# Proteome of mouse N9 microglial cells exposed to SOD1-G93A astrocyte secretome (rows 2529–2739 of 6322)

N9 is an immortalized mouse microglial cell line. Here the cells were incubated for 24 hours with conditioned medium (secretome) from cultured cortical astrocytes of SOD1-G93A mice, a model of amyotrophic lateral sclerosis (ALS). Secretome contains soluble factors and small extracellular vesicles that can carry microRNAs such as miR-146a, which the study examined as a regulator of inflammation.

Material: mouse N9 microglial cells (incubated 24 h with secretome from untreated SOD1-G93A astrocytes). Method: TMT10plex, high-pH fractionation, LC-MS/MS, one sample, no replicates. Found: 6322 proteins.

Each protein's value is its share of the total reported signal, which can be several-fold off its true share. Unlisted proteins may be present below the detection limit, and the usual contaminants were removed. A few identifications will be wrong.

| Rank | Gene | Abundance (ppm) |
| --- | --- | --- |
| 2529 | PPP2R1B | 100 |
| 2530 | PIP5K1C | 100 |
| 2531 | Vps45 | 100 |
| 2532 | Rtf2 | 100 |
| 2533 | Tmem63a | 100 |
| 2534 | Ptbp1 | 100 |
| 2535 | Arf4 | 100 |
| 2536 | TDRKH | 100 |
| 2537 | DNAJB1 | 100 |
| 2538 | Chmp2a | 100 |
| 2539 | Creb1 | 100 |
| 2540 | Cd63 | 100 |
| 2541 | Lancl1 | 100 |
| 2542 | PSMG1 | 100 |
| 2543 | Rab31 | 100 |
| 2544 | Dimt1 | 100 |
| 2545 | PRPSAP2 | 100 |
| 2546 | Abcc5 | 100 |
| 2547 | Fer | 100 |
| 2548 | Q91V76 | 100 |
| 2549 | CSNK1A1 | 100 |
| 2550 | Nme7 | 100 |
| 2551 | Ccnb1 | 100 |
| 2552 | Pcm1 | 100 |
| 2553 | Pter | 100 |
| 2554 | CPSF3L | 100 |
| 2555 | LIMS1 | 100 |
| 2556 | Slc23a2 | 100 |
| 2557 | Map2k2 | 100 |
| 2558 | GLO1 | 100 |
| 2559 | Retsat | 100 |
| 2560 | Sf3b6 | 100 |
| 2561 | PTPRA | 100 |
| 2562 | Lsm7 | 100 |
| 2563 | Abcc4 | 100 |
| 2564 | NDUFV3 | 100 |
| 2565 | Mapkapk2 | 100 |
| 2566 | Trio | 100 |
| 2567 | CTAGE5 | 100 |
| 2568 | Sco2 | 100 |
| 2569 | Wdr76 | 100 |
| 2570 | ADAM17 | 100 |
| 2571 | RPL38 | 100 |
| 2572 | Msr1 | 100 |
| 2573 | Ppm1a | 100 |
| 2574 | Rhot1 | 100 |
| 2575 | P2RX7 | 100 |
| 2576 | UFC1 | 100 |
| 2577 | Prkacb | 100 |
| 2578 | Hnrnpul1 | 100 |
| 2579 | Acaa2 | 100 |
| 2580 | Oga | 100 |
| 2581 | Zcchc8 | 100 |
| 2582 | Pdcl3 | 100 |
| 2583 | Cryzl1 | 100 |
| 2584 | Ccnt1 | 100 |
| 2585 | Pi4k2a | 100 |
| 2586 | MADD | 100 |
| 2587 | Nsa2 | 100 |
| 2588 | Raver1 | 100 |
| 2589 | Sirt2 | 100 |
| 2590 | Lypla1 | 100 |
| 2591 | Spout1 | 100 |
| 2592 | Commd3 | 100 |
| 2593 | Arid2 | 100 |
| 2594 | Vps41 | 100 |
| 2595 | PTPN13 | 100 |
| 2596 | Mfn2 | 100 |
| 2597 | Dennd10 | 100 |
| 2598 | Asrgl1 | 100 |
| 2599 | COG3 | 100 |
| 2600 | Stk38 | 100 |
| 2601 | SVIL | 100 |
| 2602 | Tor1b | 100 |
| 2603 | GRAMD1B | 100 |
| 2604 | Ralb | 100 |
| 2605 | OXR1 | 100 |
| 2606 | Tns3 | 100 |
| 2607 | Serpinb6b | 100 |
| 2608 | Cbx1 | 100 |
| 2609 | ACSL6 | 100 |
| 2610 | Ypel5 | 100 |
| 2611 | ARFGAP3 | 100 |
| 2612 | Sigmar1 | 100 |
| 2613 | Faf2 | 100 |
| 2614 | Exoc7 | 100 |
| 2615 | Akap10 | 100 |
| 2616 | MTMR1 | 100 |
| 2617 | Psmb4 | 100 |
| 2618 | Chmp5 | 100 |
| 2619 | LEMD3 | 100 |
| 2620 | ITSN2 | 100 |
| 2621 | COPS6 | 100 |
| 2622 | Rrs1 | 100 |
| 2623 | MYO7A | 100 |
| 2624 | Eif3k | 100 |
| 2625 | Cnpy2 | 100 |
| 2626 | Ddx51 | 100 |
| 2627 | Nfs1 | 100 |
| 2628 | Wdr73 | 100 |
| 2629 | Dpm1 | 100 |
| 2630 | P3H1 | 100 |
| 2631 | PHKA2 | 100 |
| 2632 | GLMP | 100 |
| 2633 | Rbbp4 | 99 |
| 2634 | SNW1 | 99 |
| 2635 | PDAP1 | 99 |
| 2636 | Sde2 | 99 |
| 2637 | Rmdn3 | 99 |
| 2638 | SLC11A1 | 99 |
| 2639 | Sarnp | 99 |
| 2640 | Tubgcp2 | 99 |
| 2641 | Camk2g | 99 |
| 2642 | Mib1 | 99 |
| 2643 | ANAPC5 | 99 |
| 2644 | Nufip2 | 99 |
| 2645 | Esyt2 | 99 |
| 2646 | Glb1 | 99 |
| 2647 | Paxbp1 | 99 |
| 2648 | Chmp3 | 99 |
| 2649 | Micu1 | 99 |
| 2650 | Appl1 | 99 |
| 2651 | SURF4 | 98 |
| 2652 | Ppp3ca | 98 |
| 2653 | Paf1 | 98 |
| 2654 | Amdhd2 | 98 |
| 2655 | BRD4 | 98 |
| 2656 | Dpysl5 | 98 |
| 2657 | Uevld | 98 |
| 2658 | Exosc9 | 98 |
| 2659 | Timm8b | 98 |
| 2660 | CHEK2 | 98 |
| 2661 | Smad2 | 98 |
| 2662 | LIPE | 98 |
| 2663 | Abcd4 | 98 |
| 2664 | Acad10 | 98 |
| 2665 | Dph5 | 98 |
| 2666 | Dpp8 | 98 |
| 2667 | Dhodh | 98 |
| 2668 | SMARCA2 | 98 |
| 2669 | BOD1L | 98 |
| 2670 | Pcbp2 | 97 |
| 2671 | ARL1 | 97 |
| 2672 | Carnmt1 | 97 |
| 2673 | Ube2g2 | 97 |
| 2674 | Tap1 | 97 |
| 2675 | INTS3 | 97 |
| 2676 | EIF2S3X | 97 |
| 2677 | Foxred1 | 97 |
| 2678 | ARHGAP1 | 97 |
| 2679 | Tex30 | 97 |
| 2680 | Dop1b | 97 |
| 2681 | POLR1E | 97 |
| 2682 | Rmnd5a | 97 |
| 2683 | ABCG1 | 97 |
| 2684 | UAP1 | 97 |
| 2685 | AKT2 | 97 |
| 2686 | ADGRE1 | 97 |
| 2687 | Map2 | 97 |
| 2688 | Ciao3 | 97 |
| 2689 | SCAF11 | 97 |
| 2690 | ATP2C1 | 97 |
| 2691 | Flcn | 97 |
| 2692 | Upf2 | 97 |
| 2693 | Slc38a1 | 97 |
| 2694 | Dut | 97 |
| 2695 | Pnpla7 | 96 |
| 2696 | Anapc7 | 96 |
| 2697 | Slc17a5 | 96 |
| 2698 | Brcc3 | 96 |
| 2699 | Celf2 | 96 |
| 2700 | TM9SF1 | 96 |
| 2701 | GALK2 | 96 |
| 2702 | Sgta | 96 |
| 2703 | Plgrkt | 96 |
| 2704 | Nhlrc3 | 96 |
| 2705 | Pnn | 96 |
| 2706 | Snrpf | 96 |
| 2707 | Clip2 | 96 |
| 2708 | Cpped1 | 96 |
| 2709 | Ctsl | 96 |
| 2710 | WDR45 | 96 |
| 2711 | BAZ1A | 96 |
| 2712 | MPI | 96 |
| 2713 | CEP290 | 96 |
| 2714 | Rcn1 | 96 |
| 2715 | Wdr55 | 96 |
| 2716 | Sars2 | 95 |
| 2717 | PPIP5K2 | 95 |
| 2718 | Sdcbp | 95 |
| 2719 | PTPN2 | 95 |
| 2720 | Maip1 | 95 |
| 2721 | Trip13 | 95 |
| 2722 | BC017158 | 95 |
| 2723 | Rbks | 95 |
| 2724 | GLRX | 95 |
| 2725 | ARPC5L | 95 |
| 2726 | EWSR1 | 95 |
| 2727 | Apobr | 95 |
| 2728 | Nf1 | 94 |
| 2729 | Itga5 | 94 |
| 2730 | Ppie | 94 |
| 2731 | Spg11 | 94 |
| 2732 | Sestd1 | 94 |
| 2733 | Brap | 94 |
| 2734 | KIF1A | 94 |
| 2735 | Prpf38a | 94 |
| 2736 | SCYL2 | 94 |
| 2737 | Tnks1bp1 | 94 |
| 2738 | Phf5a | 94 |
| 2739 | DECR2 | 94 |